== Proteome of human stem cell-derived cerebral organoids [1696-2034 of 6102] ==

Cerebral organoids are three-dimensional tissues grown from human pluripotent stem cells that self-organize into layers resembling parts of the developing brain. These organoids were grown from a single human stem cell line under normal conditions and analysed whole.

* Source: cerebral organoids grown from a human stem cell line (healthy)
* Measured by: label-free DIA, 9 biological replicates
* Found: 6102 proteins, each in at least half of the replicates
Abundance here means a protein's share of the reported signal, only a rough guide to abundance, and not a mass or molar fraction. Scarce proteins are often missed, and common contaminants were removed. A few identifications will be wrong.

Alpha-ketoglutarate-dependent dioxygenase FTO (FTO): 46 ppm; Pyruvate carboxylase, mitochondrial (PC): 46 ppm; Polypyrimidine tract-binding protein 2 (PTBP2): 46 ppm; FSD1-like protein (FSD1L): 46 ppm; Acetyl-coenzyme A synthetase, cytoplasmic (ACSS2): 46 ppm; Twinfilin-2 (TWF2): 46 ppm; Myelin expression factor 2 (MYEF2): 46 ppm; Guanine nucleotide-binding protein G(i) subunit alpha-3 (GNAI3): 46 ppm; Histidine--tRNA ligase, mitochondrial (HARS2): 46 ppm; Small ribosomal subunit protein eS27 (RPS27/RPS27L): 46 ppm; Charged multivesicular body protein 2a (CHMP2A): 46 ppm; COP9 signalosome complex subunit 8 (COPS8): 46 ppm; Disco-interacting protein 2 homolog B (DIP2B): 46 ppm; Ubiquitin-like domain-containing CTD phosphatase 1 (UBLCP1): 46 ppm; Synaptotagmin-1 (SYT1): 46 ppm; Enoyl-CoA hydratase domain-containing protein 2, mitochondrial (ECHDC2): 46 ppm; Interferon regulatory factor 2-binding protein 2 (IRF2BP2): 46 ppm; CTP synthase 1 (CTPS1): 46 ppm; Kinesin light chain 4 (KLC4): 46 ppm.
Peptidyl-prolyl cis-trans isomerase H (PPIH): 46 ppm; Protein PRRC1 (PRRC1): 46 ppm; Transcription and mRNA export factor ENY2 (ENY2): 46 ppm; Carbamoyl-phosphate synthase [ammonia], mitochondrial (CPS1): 45 ppm; von Willebrand factor A domain-containing protein 5A (VWA5A): 45 ppm; DnaJ homolog subfamily C member 3 (DNAJC3): 45 ppm; Recombining binding protein suppressor of hairless (RBPJ): 45 ppm; Golgi reassembly-stacking protein 2 (GORASP2): 45 ppm; Cysteine desulfurase (NFS1): 45 ppm; Peroxisomal sarcosine oxidase (PIPOX): 45 ppm; Secernin-3 (SCRN3): 45 ppm; Methylthioribulose-1-phosphate dehydratase (APIP): 45 ppm; REST corepressor 3 (RCOR3): 45 ppm; 6-phosphofructo-2-kinase/fructose-2,6-bisphosphatase 2 (PFKFB2): 45 ppm; Glycerol-3-phosphate dehydrogenase [NAD(+)], cytoplasmic (GPD1): 45 ppm; KH domain-containing, RNA-binding, signal transduction-associated protein 2 (KHDRBS2): 45 ppm; Bisphosphoglycerate mutase (BPGM): 45 ppm; Guanine nucleotide-binding protein G(I)/G(S)/G(O) subunit gamma-12 (GNG12): 45 ppm; Protein O-glucosyltransferase 1 (POGLUT1): 45 ppm.
Probable cysteine--tRNA ligase, mitochondrial (CARS2): 45 ppm; UBX domain-containing protein 7 (UBXN7): 45 ppm; GrpE protein homolog 1, mitochondrial (GRPEL1): 45 ppm; Syntaxin-12 (STX12): 45 ppm; CUGBP Elav-like family member 1 (CELF1): 44 ppm; Programmed cell death protein 4 (PDCD4): 44 ppm; RING finger protein unkempt homolog (UNK): 44 ppm; Long-chain-fatty-acid--CoA ligase 4 (ACSL4): 44 ppm; Adipocyte plasma membrane-associated protein (APMAP): 44 ppm; Adenosine 5'-monophosphoramidase HINT3 (HINT3): 44 ppm; U6 snRNA-associated Sm-like protein LSm8 (LSM8): 44 ppm; U1 small nuclear ribonucleoprotein C (SNRPC): 44 ppm; FERM, ARHGEF and pleckstrin domain-containing protein 1 (FARP1): 44 ppm; Sciellin (SCEL): 44 ppm; Leucine-rich repeat flightless-interacting protein 1 (LRRFIP1): 44 ppm; Perilipin-3 (PLIN3): 44 ppm; Sorting nexin-5 (SNX5): 44 ppm; WD repeat-containing protein 48 (WDR48): 44 ppm; Protein Hook homolog 3 (HOOK3): 44 ppm.
Non-selective voltage-gated ion channel VDAC2 (VDAC2): 44 ppm; N-acylneuraminate cytidylyltransferase (CMAS): 44 ppm; Diphosphoinositol polyphosphate phosphohydrolase 3-alpha (NUDT10/NUDT11): 44 ppm; ADP-ribosylhydrolase ARH3 (ADPRS): 44 ppm; Peptidyl-prolyl cis-trans isomerase-like 4 (PPIL4): 44 ppm; CCR4-NOT transcription complex subunit 3 (CNOT3): 43 ppm; Zinc finger CCHC domain-containing protein 3 (ZCCHC3): 43 ppm; PH and SEC7 domain-containing protein 3 (PSD3): 43 ppm; Persulfide dioxygenase ETHE1, mitochondrial (ETHE1): 43 ppm; Importin-5 (IPO5): 43 ppm; Eukaryotic translation initiation factor 4 gamma 2 (EIF4G2): 43 ppm; Adhesion G protein-coupled receptor L3 (ADGRL3): 43 ppm; Ras-related protein Rab-8B (RAB8B): 43 ppm; Dynein light chain roadblock-type 1 (DYNLRB1): 43 ppm; EF-hand calcium-binding domain-containing protein 5 (EFCAB5): 43 ppm, found in 8 of 9; Arginine--tRNA ligase, cytoplasmic (RARS1): 43 ppm; Methionine synthase (MTR): 43 ppm; ATP synthase peripheral stalk subunit b, mitochondrial (ATP5PB): 43 ppm; Histone deacetylase 2 (HDAC2): 43 ppm.
U6 snRNA-associated Sm-like protein LSm2 (LSM2): 43 ppm; General transcription factor IIF subunit 2 (GTF2F2): 43 ppm; Large ribosomal subunit protein mL37 (MRPL37): 43 ppm; Acylphosphatase-2 (ACYP2): 43 ppm; Protein TASOR 2 (TASOR2): 43 ppm; Peflin (PEF1): 43 ppm; CD2 antigen cytoplasmic tail-binding protein 2 (CD2BP2): 43 ppm; Zinc finger protein 747 (ZNF747): 43 ppm, found in 7 of 9; Large ribosomal subunit protein mL38 (MRPL38): 43 ppm; Periodic tryptophan protein 1 homolog (PWP1): 43 ppm; Regulation of nuclear pre-mRNA domain-containing protein 1B (RPRD1B): 43 ppm; Dystrobrevin alpha (DTNA): 42 ppm; Peroxisomal biogenesis factor 19 (PEX19): 42 ppm; Signal transducing adapter molecule 1 (STAM): 42 ppm; AH receptor-interacting protein (AIP): 42 ppm; Methylenetetrahydrofolate reductase (NADPH) (MTHFR): 42 ppm; DnaJ homolog subfamily C member 2 (DNAJC2): 42 ppm; RNA-binding protein Nova-2 (NOVA2): 42 ppm; 2-hydroxyacyl-CoA lyase 1 (HACL1): 42 ppm.
Visinin-like protein 1 (VSNL1): 42 ppm; Vasorin (VASN): 42 ppm; Heat shock-related 70 kDa protein 2 (HSPA2): 42 ppm; Disks large homolog 1 (DLG1): 42 ppm; Nucleoredoxin (NXN): 42 ppm; Coxsackievirus and adenovirus receptor (CXADR): 42 ppm; Ataxin-2 (ATXN2): 42 ppm; Integrin beta-1 (ITGB1): 42 ppm; Chromobox protein homolog 3 (CBX3): 42 ppm; COP9 signalosome complex subunit 7a (COPS7A): 42 ppm; DnaJ homolog subfamily C member 7 (DNAJC7): 42 ppm; pre-mRNA 3' end processing protein WDR33 (WDR33): 42 ppm; Thyroid receptor-interacting protein 6 (TRIP6): 42 ppm; Adenylyl cyclase-associated protein 2 (CAP2): 42 ppm; 3'(2'),5'-bisphosphate nucleotidase 1 (BPNT1): 42 ppm; V-type proton ATPase subunit G 1 (ATP6V1G1): 42 ppm; Zinc finger CCCH domain-containing protein 18 (ZC3H18): 42 ppm; V-type proton ATPase 116 kDa subunit a 1 (ATP6V0A1): 42 ppm; Serine/threonine-protein kinase WNK2 (WNK2): 42 ppm.
Prefoldin subunit 1 (PFDN1): 42 ppm; Set1/Ash2 histone methyltransferase complex subunit ASH2 (ASH2L): 42 ppm; 45 kDa calcium-binding protein (SDF4): 42 ppm; Protein phosphatase 1 regulatory subunit 14C (PPP1R14C): 41 ppm; N-terminal EF-hand calcium-binding protein 2 (NECAB2): 41 ppm; Nectin-1 (NECTIN1): 41 ppm; Dual specificity protein phosphatase 3 (DUSP3): 41 ppm; Phosphoglucomutase-like protein 5 (PGM5): 41 ppm; RNA polymerase II-associated factor 1 homolog (PAF1): 41 ppm; Anamorsin (CIAPIN1): 41 ppm; FACT complex subunit SPT16 (SUPT16H): 41 ppm; Galactocerebrosidase (GALC): 41 ppm; Double-stranded RNA-binding protein Staufen homolog 1 (STAU1): 41 ppm; Annexin A7 (ANXA7): 41 ppm; Lysosomal phospholipase A and acyltransferase (PLA2G15): 41 ppm; Serine/threonine-protein kinase PAK 2 (PAK2): 41 ppm; G-protein-signaling modulator 1 (GPSM1): 41 ppm; 2',5'-phosphodiesterase 12 (PDE12): 41 ppm; Coiled-coil domain-containing protein 50 (CCDC50): 41 ppm.
Glycylpeptide N-tetradecanoyltransferase 2 (NMT2): 41 ppm; CYFIP-related Rac1 interactor B (CYRIB): 41 ppm; Pre-mRNA-splicing regulator WTAP (WTAP): 41 ppm; Acyl-coenzyme A thioesterase 9, mitochondrial (ACOT9): 40 ppm; Zinc finger CCCH domain-containing protein 11A (ZC3H11A): 40 ppm; Pyruvate dehydrogenase protein X component, mitochondrial (PDHX): 40 ppm; Fibronectin type III and SPRY domain-containing protein 1 (FSD1): 40 ppm; Copper homeostasis protein cutC homolog (CUTC): 40 ppm; Protein FAM117B (FAM117B): 40 ppm; Golgi resident protein GCP60 (ACBD3): 40 ppm; Serine/threonine-protein kinase DCLK2 (DCLK2): 40 ppm; Protein LYRIC (MTDH): 40 ppm; Gephyrin (GPHN): 40 ppm; 28S rRNA (cytosine(4447)-C(5))-methyltransferase (NOP2): 40 ppm; Methylthioribose-1-phosphate isomerase (MRI1): 40 ppm; Collagen alpha-1(XI) chain (COL11A1): 40 ppm; Protein CREG1 (CREG1): 40 ppm; Cell adhesion molecule 4 (CADM4): 40 ppm; U6 snRNA-associated Sm-like protein LSm6 (LSM6): 40 ppm.
Large ribosomal subunit protein uL22 (RPL17): 40 ppm; WASH complex subunit 2A (WASHC2A/WASHC2C): 40 ppm; Sorting nexin-27 (SNX27): 40 ppm; Deoxynucleoside triphosphate triphosphohydrolase SAMHD1 (SAMHD1): 40 ppm; Chromodomain-helicase-DNA-binding protein 1 (CHD1): 40 ppm, found in 8 of 9; ADP-ribosylation factor-like protein 8B (ARL8B): 40 ppm; V-type proton ATPase subunit G 2 (ATP6V1G2): 40 ppm; ELAV-like protein 4 (ELAVL4/ELAVL2/ELAVL3): 40 ppm; SWI/SNF-related matrix-associated actin-dependent regulator of chromatin subfamily E member 1 (SMARCE1): 40 ppm; Actin-binding protein WASF1 (WASF1): 40 ppm; V-type proton ATPase subunit D (ATP6V1D): 40 ppm; Small ribosomal subunit protein eS6 (RPS6): 40 ppm; U3 small nucleolar RNA-interacting protein 2 (RRP9): 40 ppm; Cystatin-C (CST3): 40 ppm; ADAMTS-like protein 1 (ADAMTSL1): 40 ppm; von Willebrand factor A domain-containing protein 1 (VWA1): 39 ppm; Prefoldin subunit 5 (PFDN5): 39 ppm; Myotubularin-related protein 9 (MTMR9): 39 ppm, found in 6 of 9; NEDD8-conjugating enzyme Ubc12 (UBE2M): 39 ppm.
Eukaryotic translation initiation factor 3 subunit F (EIF3F): 39 ppm; ATP-dependent RNA helicase DDX50 (DDX50): 39 ppm, found in 7 of 9; Alanine aminotransferase 2 (GPT2): 39 ppm; SWI/SNF-related matrix-associated actin-dependent regulator of chromatin subfamily B member 1 (SMARCB1): 39 ppm; Protein PBDC1 (PBDC1): 39 ppm; Dystrophin (DMD): 39 ppm; Protein Red (IK): 39 ppm; Excitatory amino acid transporter 1 (SLC1A3): 39 ppm; CTTNBP2 N-terminal-like protein (CTTNBP2NL): 39 ppm; CD166 antigen (ALCAM): 39 ppm; Retinal rod rhodopsin-sensitive cGMP 3',5'-cyclic phosphodiesterase subunit delta (PDE6D): 39 ppm; Tyrosine-protein kinase Yes (YES1): 39 ppm; Coronin-1A (CORO1A): 39 ppm; mRNA (2'-O-methyladenosine-N(6)-)-methyltransferase (PCIF1): 39 ppm; Lipoma-preferred partner (LPP): 39 ppm; Splicing regulatory glutamine/lysine-rich protein 1 (SREK1): 39 ppm; Bifunctional 3'-phosphoadenosine 5'-phosphosulfate synthase 1 (PAPSS1): 39 ppm; Afadin (AFDN): 39 ppm; Serine/threonine-protein kinase PAK 1 (PAK1): 39 ppm.
SPRY domain-containing protein 4 (SPRYD4): 38 ppm; Embryonic polyadenylate-binding protein 2 (PABPN1L/PABPN1): 38 ppm; WD repeat-containing protein 13 (WDR13): 38 ppm; Immunoglobulin superfamily member 21 (IGSF21): 38 ppm; ADP-ribosylation factor 4 (ARF4): 38 ppm; Cell adhesion molecule 1 (CADM1): 38 ppm; Trophoblast glycoprotein (TPBG): 38 ppm; Aspartyl/asparaginyl beta-hydroxylase (ASPH): 38 ppm; Prosaposin (PSAP): 38 ppm; Protein PAXX (PAXX): 38 ppm; V-type proton ATPase subunit d 1 (ATP6V0D1): 38 ppm; Pseudouridine-5'-phosphatase (PUDP): 38 ppm; CD81 antigen (CD81): 38 ppm; Splicing factor 3A subunit 2 (SF3A2): 38 ppm; Aldehyde dehydrogenase X, mitochondrial (ALDH1B1): 38 ppm; Adenylate kinase 4, mitochondrial (AK4): 38 ppm; Adaptin ear-binding coat-associated protein 1 (NECAP1): 38 ppm; Protein SGT1 homolog (SUGT1): 38 ppm; Annexin A11 (ANXA11): 38 ppm.
NADH dehydrogenase [ubiquinone] flavoprotein 1, mitochondrial (NDUFV1): 38 ppm; Histone-binding protein RBBP7 (RBBP7): 38 ppm; H/ACA ribonucleoprotein complex subunit 1 (GAR1): 38 ppm; 1-phosphatidylinositol 4,5-bisphosphate phosphodiesterase beta-1 (PLCB1): 38 ppm; Putative protein-lysine deacylase ABHD14B (ABHD14B): 38 ppm; Triokinase/FMN cyclase (TKFC): 38 ppm; Acetoacetyl-CoA synthetase (AACS): 38 ppm; ATP synthase F(1) complex subunit delta, mitochondrial (ATP5F1D): 38 ppm; Large ribosomal subunit protein mL39 (MRPL39): 38 ppm; TSC22 domain family protein 1 (TSC22D1): 38 ppm; Chondroitin sulfate proteoglycan 5 (CSPG5): 37 ppm; Malonate--CoA ligase ACSF3, mitochondrial (ACSF3): 37 ppm; Procathepsin L (CTSL): 37 ppm; Spliceosome-associated protein CWC15 homolog (CWC15): 37 ppm; ADP-ribosylation factor-like protein 8A (ARL8A): 37 ppm; Hsp70-binding protein 1 (HSPBP1): 37 ppm; Rab GTPase-binding effector protein 2 (RABEP2): 37 ppm; Cytoplasmic dynein 1 light intermediate chain 1 (DYNC1LI1): 37 ppm; DNA repair protein XRCC1 (XRCC1): 37 ppm.
H/ACA ribonucleoprotein complex subunit 2 (NHP2): 37 ppm; Calpain-2 catalytic subunit (CAPN2): 37 ppm; cAMP-dependent protein kinase catalytic subunit alpha (PRKACA/PRKACB): 37 ppm; D-2-hydroxyglutarate dehydrogenase, mitochondrial (D2HGDH): 37 ppm; Histone-lysine N-methyltransferase SETMAR (SETMAR): 37 ppm; Asparagine synthetase [glutamine-hydrolyzing] (ASNS): 37 ppm; Protein LZIC (LZIC): 37 ppm; Proto-oncogene tyrosine-protein kinase Src (SRC): 37 ppm; NADH-cytochrome b5 reductase 2 (CYB5R2): 37 ppm; Vitamin K-dependent protein S (PROS1): 37 ppm; Serine/arginine-rich splicing factor 2 (SRSF2): 37 ppm; Glyceraldehyde-3-phosphate dehydrogenase, testis-specific (GAPDHS): 37 ppm; Cullin-3 (CUL3): 37 ppm; Microsomal triglyceride transfer protein large subunit (MTTP): 37 ppm; NADP-dependent malic enzyme, mitochondrial (ME3): 37 ppm; Myosin-14 (MYH14): 37 ppm; ATP-dependent RNA helicase DDX3X (DDX3X): 37 ppm; Cysteine and histidine-rich domain-containing protein 1 (CHORDC1): 37 ppm; E3 ubiquitin-protein ligase UBR3 (UBR3): 37 ppm.
Peptidyl-prolyl cis-trans isomerase-like 3 (PPIL3): 36 ppm; COP9 signalosome complex subunit 6 (COPS6): 36 ppm; Large ribosomal subunit protein mL45 (MRPL45): 36 ppm; Large ribosomal subunit protein bL19m (MRPL19): 36 ppm; Multifunctional methyltransferase subunit TRM112-like protein (TRMT112): 36 ppm; GRIP1-associated protein 1 (GRIPAP1): 36 ppm; Alpha-synuclein (SNCA): 36 ppm; Coatomer subunit zeta-1 (COPZ1): 36 ppm; DnaJ homolog subfamily B member 2 (DNAJB2): 36 ppm; Protein arginine N-methyltransferase 3 (PRMT3): 36 ppm; Tomoregulin-1 (TMEFF1): 36 ppm; Glutathione S-transferase kappa 1 (GSTK1): 36 ppm; Programmed cell death 6-interacting protein (PDCD6IP): 36 ppm; Sialidase-1 (NEU1): 36 ppm; Collagen alpha-6(IV) chain (COL4A6): 36 ppm; Receptor-type tyrosine-protein phosphatase F (PTPRF): 36 ppm; Ribosome-recycling factor, mitochondrial (MRRF): 36 ppm; Fibulin-5 (FBLN5): 36 ppm; 5'-nucleotidase domain-containing protein 2 (NT5DC2): 36 ppm.
GDP-fucose protein O-fucosyltransferase 4 (FUT11): 36 ppm; Survival of motor neuron-related-splicing factor 30 (SMNDC1): 36 ppm; Nuclear pore glycoprotein p62 (NUP62): 36 ppm; Trans-3-hydroxy-L-proline dehydratase (L3HYPDH): 36 ppm; Tripartite motif-containing protein 3 (TRIM3): 36 ppm; Dolichyl-diphosphooligosaccharide--protein glycosyltransferase subunit 1 (RPN1): 36 ppm; U6 snRNA-associated Sm-like protein LSm4 (LSM4): 35 ppm; Structural maintenance of chromosomes protein 1A (SMC1A): 35 ppm; Arginine/serine-rich protein PNISR (PNISR): 35 ppm; Syntaxin-binding protein 2 (STXBP2): 35 ppm, found in 7 of 9; Calcium/calmodulin-dependent protein kinase type II subunit delta (CAMK2D): 35 ppm; Golgin subfamily A member 4 (GOLGA4): 35 ppm; Biorientation of chromosomes in cell division protein 1-like 1 (BOD1L1): 35 ppm; COP9 signalosome complex subunit 1 (GPS1): 35 ppm; Ubiquilin-4 (UBQLN4): 35 ppm; Lipoamide acyltransferase component of branched-chain alpha-keto acid dehydrogenase complex, mitochondrial (DBT): 35 ppm; DDB1- and CUL4-associated factor 7 (DCAF7): 35 ppm; Zinc finger protein 346 (ZNF346): 35 ppm; Glutaredoxin-related protein 5, mitochondrial (GLRX5): 35 ppm.
Collagen alpha-1(V) chain (COL5A1): 35 ppm; Translin-associated protein X (TSNAX): 35 ppm; GDNF family receptor alpha-2 (GFRA2): 35 ppm; Uridine diphosphate glucose pyrophosphatase NUDT14 (NUDT14): 35 ppm; Rabankyrin-5 (ANKFY1): 35 ppm; Diphosphoinositol polyphosphate phosphohydrolase NUDT4B (NUDT4B/NUDT10/NUDT11/…): 35 ppm; Integrin alpha-3 (ITGA3): 35 ppm; Glycerol kinase (GK): 35 ppm; Factor VII-activating protease (HABP2): 35 ppm; Eukaryotic translation initiation factor 1A, Y-chromosomal (EIF1AY/EIF1AX): 35 ppm; Protein AHNAK2 (AHNAK2): 35 ppm; Tetratricopeptide repeat protein 9A (TTC9): 35 ppm; Lysosomal protective protein (CTSA): 34 ppm; Hydroxymethylglutaryl-CoA lyase, mitochondrial (HMGCL): 34 ppm; Cytoplasmic FMR1-interacting protein 2 (CYFIP2): 34 ppm; Protein MEMO1 (MEMO1): 34 ppm; Ethanolamine-phosphate cytidylyltransferase (PCYT2): 34 ppm; Collagen alpha-1(XII) chain (COL12A1): 34 ppm; Septin-10 (SEPTIN10): 34 ppm.
Pleiotropic regulator 1 (PLRG1): 34 ppm; Prefoldin subunit 6 (PFDN6): 34 ppm; Zinc finger protein 512 (ZNF512): 34 ppm; Nck-associated protein 1 (NCKAP1): 34 ppm; Paired box protein Pax-6 (PAX6): 34 ppm; U4/U6 small nuclear ribonucleoprotein Prp3 (PRPF3): 34 ppm; Membrane-associated guanylate kinase, WW and PDZ domain-containing protein 1 (MAGI1): 34 ppm; Serine/threonine-protein kinase SIK1 (SIK1): 34 ppm, found in 7 of 9; Glucose 1,6-bisphosphate synthase (PGM2L1): 34 ppm; Serine/threonine-protein phosphatase 4 regulatory subunit 2 (PPP4R2): 34 ppm; Kanadaptin (SLC4A1AP): 34 ppm; Glypican-4 (GPC4): 34 ppm; Serine/threonine-protein phosphatase CPPED1 (CPPED1): 34 ppm; GMP synthase [glutamine-hydrolyzing] (GMPS): 34 ppm; G-rich sequence factor 1 (GRSF1): 34 ppm; 1-phosphatidylinositol 4,5-bisphosphate phosphodiesterase gamma-1 (PLCG1): 34 ppm; Thioredoxin reductase 2, mitochondrial (TXNRD2): 34 ppm; Dihydropyrimidine dehydrogenase [NADP(+)] (DPYD): 34 ppm; EF-hand domain-containing protein D2 (EFHD2): 34 ppm.
Nuclear inhibitor of protein phosphatase 1 (PPP1R8): 34 ppm; Protein disulfide isomerase CRELD2 (CRELD2): 34 ppm; Ubiquitin-like protein 5 (UBL5): 34 ppm; Protein ERGIC-53 (LMAN1): 34 ppm; Triacylglycerol hydrolase DDHD2 (DDHD2): 34 ppm; Protein kinase C and casein kinase substrate in neurons protein 1 (PACSIN1): 34 ppm; Neudesin (NENF): 34 ppm; Serine protease HTRA2, mitochondrial (HTRA2): 34 ppm; Diphosphoinositol polyphosphate phosphohydrolase 2 (NUDT4): 34 ppm; Peroxisomal acyl-coenzyme A oxidase 3 (ACOX3): 34 ppm; Nucleolysin TIAR (TIAL1): 34 ppm; Intracellular hyaluronan-binding protein 4 (HABP4): 34 ppm; GTP:AMP phosphotransferase AK3, mitochondrial (AK3): 34 ppm; Cilia- and flagella-associated protein 52 (CFAP52): 34 ppm; Heat shock protein 75 kDa, mitochondrial (TRAP1): 33 ppm; Plexin-B2 (PLXNB2): 33 ppm.